## Rattus norvegicus 60S ribosome subunit biogenesis protein NIP7 homolog (Nip7) [Q9WV50]

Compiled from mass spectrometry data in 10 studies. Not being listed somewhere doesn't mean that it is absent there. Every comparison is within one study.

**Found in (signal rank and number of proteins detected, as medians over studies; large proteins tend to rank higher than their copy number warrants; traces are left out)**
  RCS cells; rank 840 of 3400 (1 study)
  heart primordium; rank 2000 of 7200 (1 study)
  R28 cells; rank 1600 of 4200 (1 study)
  primitive heart tube; rank 2300 of 7100 (1 study)
  thymus; rank 2200 of 3800 (1 study)
  NR8383 cells; rank 2900 of 6000 (1 study)
  INS-1 832/13 cells; rank 2200 of 3200 (1 study)
  INS-1 cells; rank 3000 of 4600 (1 study)
  bone marrow mesenchymal stromal cells; rank 4400 of 7300 (1 study)
  INS-1E cells; rank 5800 of 10000 (1 study)

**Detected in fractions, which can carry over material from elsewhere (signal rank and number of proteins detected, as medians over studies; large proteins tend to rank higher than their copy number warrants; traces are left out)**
  INS-1E cells, nucleus; rank 2400 of 9300 (1 study)

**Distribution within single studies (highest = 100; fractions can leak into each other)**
  fractions of INS-1E cells: nucleus 100, membranes 21, whole 17, cytoplasm 3

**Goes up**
  24 h after oleic acid vs before treatment [lung tissue of rats]: 2.1× (n=3)

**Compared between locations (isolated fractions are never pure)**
  nucleus vs total lysate [Rattus norvegicus INS-1E cells]: 5.5× higher (n=3)